== Drosophila melanogaster AdSL Adenylosuccinate lyase ==

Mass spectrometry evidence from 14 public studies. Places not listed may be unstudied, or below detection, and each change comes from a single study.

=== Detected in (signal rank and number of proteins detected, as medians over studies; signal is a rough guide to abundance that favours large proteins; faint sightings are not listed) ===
embryo — #280 of 1600 (1 study)
S2R+ cells — #620 of 4200 (1 study)
prepupa — #1100 of 6900 (1 study)
S2 cells (Drosophila melanogaster with Cricket paralysis virus) — #540 of 1400 (1 study)
S2 cells — #540 of 1400 (1 study)
head — #1100 of 5300 (3 studies, 1000 to 1400)
whole body — #1100 of 4300 (2 studies, 720 to 1400)
testis — #1600 of 5700 (1 study)
larva — #1600 of 5100 (2 studies, 1300 to 2000)
midgut — #1200 of 2400 (1 study)

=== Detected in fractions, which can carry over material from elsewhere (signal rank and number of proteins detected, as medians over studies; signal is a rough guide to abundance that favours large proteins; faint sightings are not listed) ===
L2-4 cells, cytoplasm — #430 of 3300 (1 study)
L2-4 cells, membranes — #760 of 3900 (1 study)

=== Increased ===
dissected guts of adult male Drosophila melanogaster; P. entomophila infection (6 h) vs uninfected: 1.6× (n=5)
dissected guts of adult male Drosophila melanogaster; P. entomophila infection (16 h) vs uninfected: 1.5× (n=5)
dissected guts of adult female Drosophila melanogaster; P. entomophila infection (16 h) vs uninfected: 2.1× (n=5)

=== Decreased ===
fat body of third instar Drosophila melanogaster larvae; POLγ exonuclease-deficient mtDNA mutator vs tamas wild-type control: 3× (n=4)
indirect flight muscles of adult Drosophila melanogaster; salm knockdown vs wild type: 1.5× (n=2)

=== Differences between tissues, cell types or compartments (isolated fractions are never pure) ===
Drosophila melanogaster; jump muscle vs flight muscle: 1.5× lower (n=2)